Sus scrofa Citrate synthase, mitochondrial (CS)

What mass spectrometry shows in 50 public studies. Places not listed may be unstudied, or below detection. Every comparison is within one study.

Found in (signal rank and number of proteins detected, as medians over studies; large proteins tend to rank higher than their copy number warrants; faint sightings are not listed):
- heart left ventricle  #51 of 2400 (2 studies, 42 to 60)
- cerebral cortex  #74 of 4600 (1 study)
- pituitary gland  #88 of 6400 (1 study)
- heart  #50 of 1700 (3 studies, 32 to 73)
- oocytes  #60 of 1700 (1 study)
- caudate nucleus  #110 of 5100 (1 study)
- pancreatic ductal organoids  #190 of 8300 (1 study)
- sperm  #94 of 1700 (1 study)
- longissimus dorsi muscle  #160 of 5100 (1 study)
- skeletal muscle (thigh)  #110 of 1700 (1 study)
- distal colon  #160 of 3200 (1 study)
- skeletal muscle (upper arm)  #110 of 1600 (1 study)
- jejunum  #170 of 3500 (1 study)
- skeletal muscle  #120 of 1800 (4 studies, 92 to 150)
- anterior pituitary cells  #240 of 6400 (1 study)
- sperm  #120 of 1800 (1 study)
- retina  #80 of 610 (3 studies, 70 to 100)
- biceps femoris muscle  #100 of 910 (1 study)
- triceps brachii muscle  #110 of 950 (1 study)
- ileum  #220 of 3300 (1 study)
- monocyte-derived macrophages (Sus scrofa with Suid alphaherpesvirus 1)  #56 of 200 (1 study)
- kidney  #230 of 3300 (1 study)
- monocyte-derived macrophages  #53 of 170 (1 study)
- vocal fold  #170 of 1600 (1 study)
- monocyte-derived macrophages (Sus scrofa with African swine fever virus)  #73 of 270 (1 study)
- heart  #170 of 1400 (1 study)
- fermented sausage (Sus scrofa with Lactococcus lactis)  #200 of 1900 (1 study)
- IPEC-J2 cells  #220 of 2000 (1 study)
- cecum  #310 of 3500 (1 study)
- stomach pylorus  #290 of 3000 (1 study)
- jejunum  #190 of 1300 (1 study)
- Sertoli cells  #41 of 59 (1 study)
- proximal colon  #320 of 3500 (1 study)
- duodenum  #340 of 3500 (1 study)
- pancreas  #470 of 6500 (2 studies, 430 to 520)
- breast  #270 of 2200 (1 study)
- WSL cells  #340 of 3300 (2 studies, 300 to 380)
- stomach fundus  #310 of 2400 (1 study)
- IPEC-J2 cells (Sus scrofa with Salmonella enterica)  #300 of 2100 (1 study)
- lung  #440 of 4200 (2 studies, 400 to 470)
- adenohypophysis  #350 of 2600 (1 study)
- glomerulus  #270 of 1400 (1 study)
- granulosa cells  #450 of 3700 (2 studies, 300 to 600)
- bladder urothelium  #160 of 490 (1 study)
- liver  #460 of 3700 (2 studies, 420 to 490)
- endometrium  #560 of 5100 (1 study)
- jejunum (Sus scrofa domesticus with Porcine epidemic diarrhea virus)  #280 of 1300 (1 study)
- lung upper lobe  #430 of 2900 (1 study)
- lung lower lobe  #460 of 3200 (1 study)
- lung  #440 of 2800 (2 studies, 420 to 450)
- small intestine submucosa  #310 of 1300 (1 study)
- peripheral blood mononuclear cells  #530 of 2800 (1 study)
- muscle satellite cells  #530 of 2700 (1 study)
- airway leukocytes  #520 of 2400 (1 study)
- artery  #580 of 2100 (1 study)
- skeletal muscle  #360 of 780 (1 study)
- liver  #510 of 1500 (1 study)

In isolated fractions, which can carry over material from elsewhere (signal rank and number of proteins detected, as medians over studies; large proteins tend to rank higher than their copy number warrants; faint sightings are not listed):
- kidney, cytosol  #290 of 1600 (1 study)
- liver, cytosol  #300 of 1300 (1 study)
- gastric parietal cells, tubulovesicles  #450 of 2400 (1 study)
- breast, decellularized extracellular matrix  #340 of 1300 (1 study)
- artery, decellularized extracellular matrix  #680 of 2400 (1 study)
- gastric parietal cells, stimulation-associated vesicles  #720 of 2400 (1 study)

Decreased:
- PEDV infection vs uninfected control [jejunum of 7-day-old piglets]: 1.6-fold (n=7)
- DMD exon 52 deletion vs wild type, younger than 1 week [skeletal muscle of domestic pigs]: 2.2-fold (n=4)
- Duchenne muscular dystrophy model (DMD exon 52 deletion) vs wild type [skeletal muscle (tibialis cranialis) of 3.5-month-old pigs]: 1.9-fold (n=3)

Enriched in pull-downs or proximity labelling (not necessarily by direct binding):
- 6His-HTRA2 pull-down vs beads-only control [Ni-NTA pull-downs from homogenized porcine retina]: 4.6-fold (n=3)